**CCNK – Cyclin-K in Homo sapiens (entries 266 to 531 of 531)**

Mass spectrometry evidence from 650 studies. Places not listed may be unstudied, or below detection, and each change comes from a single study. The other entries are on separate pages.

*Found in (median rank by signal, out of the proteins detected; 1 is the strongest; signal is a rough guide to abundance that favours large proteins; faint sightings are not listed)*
- jejunal enteroids [rank 3300 of 6700 (1 study)]
- granulosa cells [rank 2900 of 5200 (2 studies, 2900 to 3000)]
- RCC4 cells [rank 3200 of 6300 (1 study)]
- KBM-7 cells [rank 3500 of 7500 (1 study)]
- A549 cells (Homo sapiens with Influenza A virus) [rank 3800 of 8800 (2 studies, 3500 to 4100)]
- T-ALL cells [rank 3500 of 7500 (1 study)]
- SET-2 cells [rank 3100 of 5900 (1 study)]
- urothelial cells (Homo sapiens with BK polyomavirus) [rank 3600 of 7500 (1 study)]
- NCI-H660 cells [rank 4000 of 9500 (1 study)]
- WM239A cells [rank 3500 of 7200 (1 study)]
- choroid plexus organoids [rank 3300 of 6300 (1 study)]
- transplanted colon organoids [rank 3400 of 6700 (1 study)]
- U251 cells [rank 3400 of 6600 (2 studies, 3000 to 3700)]
- imBMEP-A cells [rank 2400 of 3500 (1 study)]
- TT cells [rank 3700 of 8100 (1 study)]
- Ewing sarcoma cells [rank 3500 of 7300 (1 study)]
- SK-N-BE(2) cells (Homo sapiens with Human alphaherpesvirus 3) [rank 3100 of 5600 (1 study)]
- urothelial cells [rank 3600 of 7500 (1 study)]
- IGROV1 cells [rank 3000 of 5200 (1 study)]
- A431/CCKBR cells [rank 2500 of 3500 (1 study)]
- SD-1 cells [rank 3100 of 5700 (1 study)]
- HCT-15 cells [rank 3200 of 5900 (2 studies, 2900 to 3500)]
- iPSC-derived neurons [rank 3600 of 7500 (4 studies, 2700 to 5200)]
- peripheral blood mononuclear cells [rank 3200 of 5900 (3 studies, 2300 to 3300)]
- Mono-Mac-6 cells [rank 3200 of 6000 (1 study)]
- GP2d cells [rank 3400 of 6700 (1 study)]
- testis [rank 3200 of 5700 (1 study)]
- liver metastasis [rank 3500 of 7000 (1 study)]
- LM2 cells [rank 3600 of 7400 (1 study)]
- medulloblastoma [rank 3700 of 7700 (2 studies, 3200 to 4100)]
- colorectal adenoma [rank 3000 of 5200 (2 studies, 2800 to 3200)]
- colorectal cancer organoids [rank 3400 of 6400 (1 study)]
- C-28/I2 cells [rank 2600 of 3800 (1 study)]
- breast tumor [rank 2900 of 4600 (3 studies, 2600 to 3300)]
- CuFi-5 cells [rank 2500 of 3700 (1 study)]
- AMO-1 cells [rank 3100 of 5300 (1 study)]
- PLB-985 cells [rank 3300 of 5900 (1 study)]
- RPE-1 cells [rank 2900 of 4600 (1 study)]
- KG-1 cells [rank 3300 of 6000 (1 study)]
- double-positive cells [rank 3200 of 5800 (1 study)]
- pluripotent stem cell-derived neurons [rank 2700 of 4100 (1 study)]
- Kasumi-1 cells [rank 2900 of 4500 (3 studies, 2700 to 3200)]
- bone marrow plasma cells [rank 3300 of 5900 (1 study)]
- luminal progenitor cells [rank 3300 of 5800 (1 study)]
- Caco-2 cells [rank 2900 of 4500 (3 studies, 1400 to 3100)]
- IMR-90 cells [rank 3700 of 7500 (1 study)]
- AML blasts [rank 3300 of 5800 (2 studies, 2500 to 4000)]
- SK-N-BE(2) cells [rank 3500 of 6600 (2 studies, 2900 to 4100)]
- MM6 cells [rank 3300 of 5900 (1 study)]
- stem cell-derived cerebral organoids [rank 3200 of 5600 (1 study)]
- NBL-S cells [rank 2700 of 3900 (1 study)]
- THP-1 macrophages [rank 3200 of 5500 (6 studies, 2400 to 4200)]
- ME-1 cells [rank 3300 of 5800 (1 study)]
- colorectal tumor [rank 4300 of 10000 (1 study)]
- T cells [rank 3100 of 4900 (2 studies, 2500 to 3600)]
- BJ-5ta cells [rank 3500 of 6400 (1 study)]
- LS180 cells [rank 4600 of 11000 (1 study)]
- glioblastoma cells [rank 3600 of 6800 (2 studies, 2900 to 4300)]
- cancer-associated fibroblasts [rank 3600 of 6700 (2 studies, 3500 to 3700)]
- HFF-1 cells (Homo sapiens with Human betaherpesvirus 5) [rank 3100 of 5100 (1 study)]
- PL-21 cells [rank 3300 of 5700 (1 study)]
- SW620 cells [rank 3600 of 6800 (3 studies, 2700 to 3900)]
- colon goblet cells [rank 3600 of 6800 (1 study)]
- organotypic epidermis [rank 3600 of 6700 (1 study)]
- neurons [rank 3400 of 5800 (1 study)]
- induced neurons [rank 3900 of 7600 (3 studies, 3300 to 5700)]
- A549 cells (Homo sapiens with Influenza B virus) [rank 3300 of 5300 (1 study)]
- 1321N1 cells [rank 4700 of 11000 (1 study)]
- NB1 cells [rank 4100 of 8300 (2 studies, 3800 to 4400)]
- SKOV3-IP1 cells [rank 3600 of 6300 (1 study)]
- hepatic stellate cells [rank 3600 of 6400 (1 study)]
- pancreatic neuroendocrine neoplasm [rank 3800 of 7000 (1 study)]
- NALM-6 cells [rank 4100 of 8100 (1 study)]
- CD34+ hematopoietic stem/progenitor cells [rank 3800 of 7000 (1 study)]
- embryoid bodies [rank 3900 of 7200 (1 study)]
- NIH:OVCAR-3 cells [rank 3200 of 4900 (1 study)]
- astrocytes (Homo sapiens with Severe acute respiratory syndrome coronavirus 2) [rank 3400 of 5600 (1 study)]
- HFF-1 cells [rank 3900 of 7200 (2 studies, 3000 to 4900)]
- BT-20 cells [rank 4200 of 8100 (1 study)]
- 1BR3-hTERT cells [rank 4000 of 7400 (1 study)]
- enteroids [rank 3700 of 6300 (1 study)]
- astrocytes (Homo sapiens with Human immunodeficiency virus 1 with Severe acute respiratory syndrome coronavirus 2) [rank 3500 of 5600 (1 study)]
- dermal microvascular endothelial cells [rank 3800 of 6700 (2 studies, 3200 to 4500)]
- HPAF-II cells [rank 3300 of 4900 (1 study)]
- skin [rank 3200 of 4700 (1 study)]
- hTERT RPE-1 cells [rank 4100 of 7800 (2 studies, 4000 to 4200)]
- valve interstitial cells [rank 4100 of 7600 (1 study)]
- iPSC-derived macrophages [rank 4500 of 9100 (1 study)]
- brain organoids (Homo sapiens with Oropouche virus) [rank 3400 of 5200 (1 study)]
- DAOY cells [rank 3600 of 5900 (2 studies, 3200 to 4000)]
- bladder cancer cell lines [rank 3300 of 4900 (1 study)]
- KURAMOCHI cells [rank 3400 of 5100 (1 study)]
- umbilical vein endothelial cells [rank 3600 of 5600 (2 studies)]
- SEM cells [rank 4300 of 8100 (1 study)]
- kidney tubular epithelial cells [rank 4600 of 9200 (1 study)]
- iPSC-derived astrocytes [rank 3900 of 6800 (3 studies, 2700 to 4100)]
- ARPE-19 cells [rank 4400 of 8300 (1 study)]
- HPNE cells [rank 3400 of 4900 (1 study)]
- DKFZ-BT66 cells [rank 3700 of 5700 (1 study)]
- KM12SM cells [rank 4000 of 6700 (1 study)]
- Ewing sarcoma xenograft tumors (Homo sapiens with Mus musculus) [rank 3600 of 5600 (1 study)]
- CD4+ T cells [rank 4300 of 7700 (2 studies, 3200 to 5400)]
- MDA-MB-468 cells [rank 5100 of 11000 (1 study)]
- head and neck squamous cell carcinoma tumor [rank 4700 of 9200 (1 study)]
- skin organoid epidermis [rank 4100 of 7100 (1 study)]
- fibroblasts (Homo sapiens with human cytomegalovirus) [rank 4000 of 6600 (1 study)]
- SKM-1 cells [rank 3800 of 6000 (1 study)]
- jejunal mucosa [rank 3900 of 6400 (1 study)]
- patient-derived tumoroids [rank 4000 of 6600 (1 study)]
- astrocytes [rank 3700 of 5600 (1 study)]
- THP-1 macrophages (Homo sapiens with Vaccinia virus) [rank 4300 of 7200 (1 study)]
- pericytes [rank 4000 of 6500 (1 study)]
- foreskin fibroblasts [rank 4300 of 7200 (1 study)]
- cortical organoids [rank 3900 of 6100 (1 study)]
- hepatocytes [rank 3600 of 5200 (1 study)]
- A549-hACE2 cells [rank 4200 of 6700 (1 study)]
- A549-hACE2 cells (Homo sapiens with Severe acute respiratory syndrome coronavirus 2) [rank 4200 of 6700 (1 study)]
- pericytes (Homo sapiens with Human immunodeficiency virus 1 with Severe acute respiratory syndrome coronavirus 2) [rank 4200 of 6500 (1 study)]
- A549 cells (Homo sapiens with Simian adenovirus Y25 with Severe acute respiratory syndrome coronavirus 2) [rank 4100 of 6400 (1 study)]
- osteosarcoma cells [rank 4400 of 7100 (1 study)]
- jejunal enterocytes [rank 4100 of 6200 (1 study)]
- MelJuSo cells [rank 4200 of 6700 (1 study)]
- Huh7 cells (Homo sapiens with SARS coronavirus) [rank 4200 of 6500 (1 study)]
- placenta barrier model [rank 4400 of 7000 (1 study)]
- liver [rank 4500 of 7500 (2 studies, 3700 to 5300)]
- proximal tubular epithelial cells [rank 4200 of 6400 (1 study)]
- monocyte-derived macrophages [rank 4000 of 5700 (1 study)]
- ovarian tumor [rank 4800 of 8100 (2 studies, 4700 to 4800)]
- giant cell tumor of bone cells [rank 4400 of 7000 (1 study)]
- cardiac organoids [rank 4300 of 6600 (1 study)]
- differentiated neural progenitor cells [rank 4100 of 5900 (1 study)]
- retinal pigment epithelium [rank 4500 of 7100 (1 study)]
- pericytes (Homo sapiens with Severe acute respiratory syndrome coronavirus 2) [rank 4300 of 6500 (1 study)]
- thoracic aorta [rank 4400 of 6800 (1 study)]
- bone marrow mesenchymal stem cells [rank 4500 of 7100 (1 study)]
- RC-K8 cells [rank 4800 of 7800 (1 study)]
- LNCaP AI cells [rank 4400 of 6700 (1 study)]
- iPSC-derived astrocytes (Homo sapiens with JC polyomavirus) [rank 4800 of 7600 (1 study)]
- iPSC-derived cardiac cells [rank 4600 of 6800 (1 study)]
- PSN1 cells [rank 5200 of 8900 (1 study)]
- KM12C cells [rank 4600 of 6800 (1 study)]
- iPSC-derived midbrain progenitor cells [rank 4600 of 6700 (1 study)]
- pancreatic tumor [rank 5200 of 8200 (2 studies, 5100 to 5400)]
- dermal fibroblasts [rank 5100 of 7500 (2 studies, 4400 to 5700)]
- lung [rank 5700 of 8800 (3 studies, 2400 to 6600)]

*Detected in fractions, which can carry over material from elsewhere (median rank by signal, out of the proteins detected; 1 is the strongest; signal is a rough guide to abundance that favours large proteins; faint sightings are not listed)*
- HCT116 cells, nucleus [rank 890 of 4700 (1 study)]
- HEK293F cells, nucleus [rank 1000 of 5100 (1 study)]
- RPE1 cells, chromatin [rank 1000 of 4600 (1 study)]
- pancreatic cancer cell lines, nucleus [rank 800 of 2800 (1 study)]
- iPSC-derived cardiac fibroblast matrix, decellularized extracellular matrix [rank 1500 of 5700 (1 study)]
- naive pluripotent stem cells, chromatin [rank 1600 of 5600 (1 study)]
- IMR-90 cells, soluble fraction [rank 1800 of 7100 (1 study)]

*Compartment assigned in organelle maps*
- nucleus [U2OS cells, NCI-H1568 cells, NCI-H1975 cells, NCI-H2009 cells, NCI-H727 cells, Flp-In 293 cells, liver, SGBS preadipocytes, CFBE41o- cells]

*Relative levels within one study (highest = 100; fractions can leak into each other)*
- G-361 cells 100, RPMI-7951 cells 99, A375 cells 91, SK-MEL-3 cells 79, down to SK-MEL-1 cells 32
- KYSE-270 cells 100, SU.86.86 cells 83, COR-L24 cells 54, TT cells 30
- PANC-1 cells 100, Panc 10.05 cells 100, HPAC cells 71, MIA PaCa-2 cells 59, down to SW1990 cells 44
- GIN31 cells 100, GIN8 cells 69, GIN28 cells 50, astrocytes 29

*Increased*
- NS1 G184R vs NS1 G184 virus (F103/M106 background), in human A549 cells: 1.5-fold (n=6)
- triple-negative breast tumor vs matched adjacent non-tumor tissue, in surgically resected breast tissue from patients with triple-negative breast cancer: 2.2-fold (n=9)
- development group (neonates and infants) vs children and adults, in brain microvessels isolated from post-mortem human cortex: 5.6-fold (n=10)
- HSV-1 RF (3 h) vs mock, in nuclear fraction of primary human foreskin fibroblasts: 2.1-fold (n=3)
- HSV-1 infection 36 h vs 0 h, in human gingival fibroblasts cultured in vitro: 1.9-fold (n=3)
- HSV-1 infection 48 h vs 0 h, in human gingival fibroblasts cultured in vitro: 1.9-fold (n=3)
- HSV-1 infection 72 h vs 0 h, in human gingival fibroblasts cultured in vitro: 1.9-fold (n=3)
- HNF4A DNA-binding domain deletion vs wild type, at day 9, in hepatic progenitor cells (day 9 of differentiation) derived from human embryonic stem cells: 1.6-fold (n=4)
- iPSC 201B7 vs parental dermal fibroblasts, in human induced pluripotent stem cells 201B7 vs human dermal fibroblasts HDF1388 in culture: 2.8-fold (n=3)
- activation for 18 h vs unstimulated, in human Jurkat T cells: 1.5-fold (n=3)
- TGF-β1 (72 h) vs untreated, in culture medium of human kidney PDGFRβ+ mesenchymal cells: 1.6-fold (n=3)
- hepatocellular carcinoma tumor vs adjacent non-tumor tissue, in liver tissue from patients with hepatocellular carcinoma: 2-fold (n=124)
- lung tumor vs normal tumor-adjacent tissue, in lung tissue of non-small cell lung cancer patients: 1.5-fold (n=25)
- 3 nM carfilzomib (16 h) vs DMSO, in human OPM2 multiple myeloma cells: 1.4-fold (n=3)
- STAU1 knockdown vs control, in human RD embryonal rhabdomyosarcoma cells: quantified only in STAU1 knockdown (n=3)
- palbociclib alone (enlarged) vs palbociclib plus Torin1 for 6 days, in human RPE1 cells arrested in G1 with palbociclib: 1.6-fold (n=3)
- temozolomide for 6 days vs untreated, in human U251 glioblastoma cells under continuous temozolomide treatment: 1.7-fold (n=5)
- temozolomide for 10 days vs untreated, in human U251 glioblastoma cells under continuous temozolomide treatment: 1.6-fold (n=5)

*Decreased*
- day 70 vs day 0 of differentiation, in human cerebral organoids derived from stem cells: 1.5-fold (n=4)
- cortical organoids (IDMA medium) vs undifferentiated iPSCs, in 10-week cortical organoids differentiated from human induced pluripotent stem cells vs human induced pluripotent stem cells (UCLiOO017-A-1 line): 3-fold (n=3)
- cysteine-free medium vs complete medium (24 h), in human HEK293T cells: 1.5-fold (n=4)
- DMAG-17 (3 days) vs untreated, in proliferative early-passage human IMR90 lung fibroblasts: 1.9-fold (n=3)
- Ngn2-induced neurons (18 days) vs hiPSCs, in human hiPSC-derived Ngn2-induced neurons vs human hiPSCs: 4.5-fold (n=2)
- day 8 vs day 0 of neuronal differentiation, in H9 human embryonic stem cells differentiating into induced neurons by NGN2 induction: 1.5-fold (n=2)
- day 10 vs day 0 of neuronal differentiation, in H9 human embryonic stem cells differentiating into induced neurons by NGN2 induction: 1.5-fold (n=2)
- day 7 of neuronal induction vs undifferentiated iPSCs, in human iPSC-derived cells carrying doxycycline-inducible NGN2, cultured feeder-free: 2.6-fold (n=3)
- day 14 of neuronal induction vs undifferentiated iPSCs, in human iPSC-derived cells carrying doxycycline-inducible NGN2, cultured feeder-free: 3.2-fold (n=3)
- day 10 of neuronal differentiation vs undifferentiated iPSCs, in human KOLF2.1J iPSCs differentiated into neurons in culture: 2.4-fold (n=5)
- day 28 of neuronal differentiation vs undifferentiated iPSCs, in human KOLF2.1J iPSCs differentiated into neurons in culture: 4.4-fold (n=5)
- day 5 vs day 0 of doxycycline-induced NGN3 differentiation, in human NGN3-inducible iPSC-derived neurons (NGN3m line) differentiated in culture: 1.7-fold (n=3)
- day 4 of differentiation vs day 0 iPSCs, in human Ff-I01 iPSCs differentiated into hepatocyte-like cells in 2D culture: 1.3-fold (n=2)
- day 13 of differentiation vs day 0 iPSCs, in human Ff-I01 iPSCs differentiated into hepatocyte-like cells in 2D culture: 1.3-fold (n=3)
- day 21 of differentiation vs day 0 iPSCs, in human Ff-I01 iPSCs differentiated into hepatocyte-like cells in 2D culture: 1.6-fold (n=3)
- ATP6V1E1 knockdown vs non-targeting control, in lysosomes isolated by Lyso-IP from human K562 CRISPRi cells (total lysosomal extract): 1.8-fold (n=3)
- STARD7 shRNA knockdown vs control shRNA, in human MCF7 breast cancer cells: 1.9-fold (n=3)
- palbociclib (7 days) vs DMSO, in serum-containing medium, in human MDA-MB-231 breast cancer cells: 1.3-fold (n=2)
- wheldone (1 µM, 24 h) vs DMSO, in human OV231 ovarian cancer cells: 2-fold (n=3)
- wheldone (1 µM, 24 h) vs DMSO, in human OVCAR3 ovarian cancer cells: 1.6-fold (n=3)
- day 59 duct-like organoids vs day 13 pancreatic progenitors, in pancreatic cells differentiated in vitro from human embryonic stem cell line HUES8: 1.8-fold (n=3)
- PC3 prostate cancer cells vs benign RWPE-1 cells, both in MEM, in human PC3 prostate cancer cells vs human RWPE-1 benign prostate epithelial cells: 1.8-fold (n=3)
- day 8 vs day 0 of neuronal induction, 2D culture, in human ReNcell neural stem cells differentiated into neurons: 1.9-fold (n=2)
- day 18 vs day 0 of neuronal induction, 2D culture, in human ReNcell neural stem cells differentiated into neurons: 2.7-fold (n=2)
- day 8 vs day 0 of neuronal induction, 3D culture, in human ReNcell neural stem cells differentiated into neurons: 2-fold (n=2)
- day 18 vs day 0 of neuronal induction, 3D culture, in human ReNcell neural stem cells differentiated into neurons: 3.8-fold (n=2)
- retinoic acid in 3% FBS for 6 days vs undifferentiated, in human SH-SY5Y neuroblastoma cells: 1.7-fold (n=3)
- 20 nm ammonium gold nanoparticles (15 µg/mL, 24 h) vs untreated, in undifferentiated human THP-1 monocytic cells: 1.5-fold (n=3)
- Semliki Forest virus infection vs mock, in human THP-1 cells: 2.3-fold (n=4)
- aging vs control, in human WI-38 fibroblast cells: 1.8-fold

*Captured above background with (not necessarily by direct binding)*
- BirA*-TLK2 pull-down vs BirA* alone, in streptavidin pull-downs of biotinylated proteins from human AD-293 cells transiently expressing BirA* fusions, grown with biotin: 3.1-fold (n=9)
- Nsp1 pull-down vs control pull-down, in affinity purifications from human cells expressing SARS-CoV-2 Nsp1: quantified only in Nsp1 (n=3)
- DHX15 pull-down vs control IgG, in immunoprecipitates from cultured human cells carrying a control Renilla sgRNA: 2.2-fold (n=3)
- XIST RNA FISH+ labeling vs control, in streptavidin pull-downs of biotinylated proteins from fixed human cultured cells: 2.2-fold (n=3)
- EZH2 pull-down vs IgG control, in anti-EZH2 pull-downs from human DIPG007 diffuse midline glioma cells vs anti-IgG control pull-downs from human DIPG007 diffuse midline glioma cells: quantified only in EZH2 IP (n=3)
- BirA*-CAPAM pull-down vs NLS-BirA*, in streptavidin BioID pull-downs from human HEK293 T-REx Flp-In cells: 3.1-fold (n=3)
- ADAR1 p110 wild-type bait vs GFP control bait, interferon treated, in tagged-bait pull-downs from human Flp-In T-REx 293 cells: quantified only in p110 WT IFN (n=3)
- ADAR1 p150 wild-type bait vs GFP control bait, interferon treated, in tagged-bait pull-downs from human Flp-In T-REx 293 cells: quantified only in p150 WT IFN (n=3)
- BirA-ADAR1 p110 EAA mutant vs BirA-GFP, untreated, in BioID proximity-labeling pull-downs from human Flp-In T-REx 293 cells: quantified only in p110 EAA untreated (n=3)
- BirA-ADAR1 p110 EAA mutant vs BirA-GFP, both interferon alpha 2a treated, in BioID proximity-labeling pull-downs from human Flp-In T-REx 293 cells: quantified only in p110 EAA IFN (n=3)
- BirA-ADAR1 p110 EAA mutant vs BirA-GFP, both poly(I:C) treated, in BioID proximity-labeling pull-downs from human Flp-In T-REx 293 cells: quantified only in p110 EAA poly(I:C) (n=3)
- anti-FLAG (FLAG-TCF7L1) pull-down vs IgG control, in chromatin immunoprecipitates from doxycycline-induced human H9-TCF7L1 embryonic stem cells: quantified only in FLAG-TCF7L1 (n=3)
- SRBD1-HA pull-down vs parental cells without HA tag, in anti-HA pull-downs from formaldehyde-crosslinked human HAP1 cells: quantified only in SRBD1-HA bait (n=4)
- EYA4-APEX vs cytosolic APEX, in APEX proximity-labelling streptavidin pull-downs from human HEK293 cells expressing mu-opioid receptor: 13-fold (n=3)
- tLT330-BirA*Flag pull-down vs BirA*Flag alone, in streptavidin pull-downs from human HEK293 cells: 3.5-fold (n=3)
- BioID-Myc-EYA4 pull-down vs BioID-Myc alone, in streptavidin pull-downs of biotinylated proteins from human HEK293T cells expressing BioID-Myc constructs: 4.7-fold (n=4)
- C/EBPα p42-BirA vs BirA alone, in neutravidin pull-downs of biotinylated proteins from human NB4 cells expressing BirA ligase: 3.6-fold (n=8)
- myc-BirA*-TLE1 proximity labelling vs myc-BirA* alone, in streptavidin pull-downs from human U2OS cells expressing myc-BirA* constructs: 3-fold (n=2)
- myc-BirA*-TLE3 proximity labelling vs myc-BirA* alone, in streptavidin pull-downs from human U2OS cells expressing myc-BirA* constructs: 4.9-fold (n=2)
- TurboID-TAp53β pull-down vs TurboID alone, in streptavidin pull-downs from human U2OS Flp-In T-REx cells expressing TurboID fusions, induced with tetracycline for 24 h: 3.6-fold (n=3)
- TurboID-Δ133p53α pull-down vs TurboID alone, in streptavidin pull-downs from human U2OS Flp-In T-REx cells expressing TurboID fusions, induced with tetracycline for 24 h: 3-fold (n=3)
- TurboID-Δ133p53β pull-down vs TurboID alone, in streptavidin pull-downs from human U2OS Flp-In T-REx cells expressing TurboID fusions, induced with tetracycline for 24 h: 2.7-fold (n=3)
- TurboID-Δ40p53α pull-down vs TurboID alone, in streptavidin pull-downs from human U2OS Flp-In T-REx cells expressing TurboID fusions, induced with tetracycline for 24 h: 4.7-fold (n=3)

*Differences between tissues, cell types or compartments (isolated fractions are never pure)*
- nucleus vs cytosol, resting cells, in Homo sapiens CD4+ T cells: 2.6-fold higher (n=3)
- membrane/organelle fraction vs cytosol, resting cells, in Homo sapiens CD4+ T cells: 2.2-fold higher (n=3)
- nucleus vs cytoplasm in mock-infected cells, in Homo sapiens cultured cells: 25-fold higher (n=4)
- foreskin fibroblasts vs H9 embryonic stem cells, in Homo sapiens: 1.6-fold lower (n=3)
- foreskin fibroblasts vs HS980 embryonic stem cells, in Homo sapiens: 1.5-fold lower (n=3)
- nuclear vs cytoplasmic fraction, mock-infected, in Homo sapiens foreskin fibroblasts: 2.1-fold higher (n=3)
- nuclear fraction vs cytoplasmic fraction, in Homo sapiens HEK293F cells: 8-fold higher (n=4)
- microsomes vs cell lysate, in human HEK293T cells expressing cleavable epitope-tagged SEC61b: 1.6-fold higher (n=3)
- HUVECs vs iPSCs, in Homo sapiens: 2.2-fold lower (n=3)
- neurites vs somata, wild-type ZNF804A, in Homo sapiens iPSC-derived cortical neurons: 2.5-fold lower (n=5)
- CD44-negative GLAST-negative oligodendrocyte-like cells vs CD44-positive GLAST-positive astrocyte-like cells, in sorted cells of the IDH1-mutant astrocytoma-derived line LGG275 after growth factor withdrawal: 1.8-fold higher (n=3)
- liver sinusoidal endothelial cells vs hepatocytes, in Homo sapiens: 6.9-fold higher (n=3)
- hSYN1::dTomato+ neurons vs SOX2::EGFP+ progenitors at day 40, in Homo sapiens: 1.4-fold lower (n=3)

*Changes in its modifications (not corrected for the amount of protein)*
- S11 phosphorylation (O75909): additional 10% serum (10 min) vs untreated, in human SU-DHL-4 cells: 29-fold lower (n=4)
- S324 phosphorylation (O75909): CT45 siRNA vs control siRNA, carboplatin, in human 59M ovarian cancer cells: 1.7-fold higher (n=4)
- S324 phosphorylation (O75909): 10% serum (10 min) vs untreated, in human DLD-1 cells: 2.1-fold lower (n=4)
- S324 phosphorylation (O75909): okadaic acid vs untreated, in human retinal pigment epithelial cells: 1.4-fold lower (n=3)
- S324 phosphorylation (O75909): kinase-dead DYRK1A(K188R)-SFB vs wild-type DYRK1A-SFB overexpression, in human RPE-1 retinal pigment epithelial cells: 1.4-fold lower (n=4)
- S324 phosphorylation (O75909): SCF (8 min) vs untreated, in human skin-derived mast cells cultured from skin: quantified only in SCF 8 min (n=3)
- S324 phosphorylation (O75909): SCF (30 min) vs untreated, in human skin-derived mast cells cultured from skin: quantified only in SCF 30 min (n=3)
- S324 phosphorylation (O75909): SCF (8 min) vs untreated, in human skin-derived mast cells cultured from foreskin tissue: quantified only in SCF 8 min (n=3)
- S324 phosphorylation (O75909): SCF (30 min) vs untreated, in human skin-derived mast cells cultured from foreskin tissue: quantified only in SCF 30 min (n=3)
- S329 phosphorylation (O75909): 10% serum (10 min) vs untreated, in human HaCaT cells: 1.9-fold lower (n=4)
- S329 phosphorylation (O75909): okadaic acid vs untreated, in human retinal pigment epithelial cells: 1.4-fold lower (n=3)
- S329 phosphorylation (O75909): DYRK1B-SFB overexpression (doxycycline, 36 h) vs DYRK1B control line, in human RPE1 epithelial cells: 1.4-fold lower (n=2)
- S340 phosphorylation (O75909): CT45 siRNA vs control siRNA, untreated, in human 59M ovarian cancer cells: 1.8-fold lower (n=4)
- S340 phosphorylation (O75909): cisplatin for 24 h vs untreated, V5-CT45 cells, in human OVCAR5 ovarian cancer cells: 1.9-fold lower (n=4)
- S340 phosphorylation (O75909): USP7 inhibitor (2 h) vs untreated, in human retinal pigment epithelial cells: 1.3-fold lower (n=3)
- S340 phosphorylation (O75909): USP7 inhibitor (4 h) vs untreated, in human retinal pigment epithelial cells: 1.3-fold lower (n=2)
- S340 phosphorylation (O75909): okadaic acid vs untreated, in human retinal pigment epithelial cells: 1.5-fold lower (n=3)
- S340 phosphorylation (O75909): DYRK1B-SFB overexpression (doxycycline, 36 h) vs DYRK1B control line, in human RPE1 epithelial cells: 1.3-fold lower (n=2)
- S340 phosphorylation (O75909): 2 µM rosiglitazone vs solvent control, in differentiated human SGBS adipocytes at day 12: quantified only in rosiglitazone (n=4)
- S340 phosphorylation (O75909): differentiated adipocytes (solvent) vs preadipocytes, in differentiated human SGBS adipocytes at day 12 vs human SGBS preadipocytes: quantified only in preadipocytes (n=4)
- S340 phosphorylation (O75909): SCF (8 min) vs untreated, in human skin-derived mast cells cultured from skin: 5.8-fold lower (n=3)
- S340 phosphorylation (O75909): SCF (30 min) vs untreated, in human skin-derived mast cells cultured from skin: 8.1-fold lower (n=3)
- S340 phosphorylation (O75909): SCF (8 min) vs untreated, in human skin-derived mast cells cultured from foreskin tissue: 5.8-fold lower (n=3)
- S340 phosphorylation (O75909): SCF (30 min) vs untreated, in human skin-derived mast cells cultured from foreskin tissue: 8.1-fold lower (n=3)
- S9 phosphorylation (O75909): 10 µM ALGERNON (72 h) vs untreated, in human U251 glioblastoma cells: 1.7-fold lower (n=4)